Chlorocebus sabaeus MCFD2 – Multiple coagulation factor deficiency 2 [A0A0D9RM47]

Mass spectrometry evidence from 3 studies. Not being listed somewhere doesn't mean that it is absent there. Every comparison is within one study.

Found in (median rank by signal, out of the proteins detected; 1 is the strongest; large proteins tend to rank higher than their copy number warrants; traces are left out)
* Vero E6 cells (Chlorocebus sabaeus with Severe acute respiratory syndrome coronavirus 2) [rank 1500 of 4300 (2 studies, 1200 to 1900)]
* Vero E6 cells [rank 1900 of 6100 (1 study)]
* COS-7 cells [rank 3700 of 7900 (1 study)]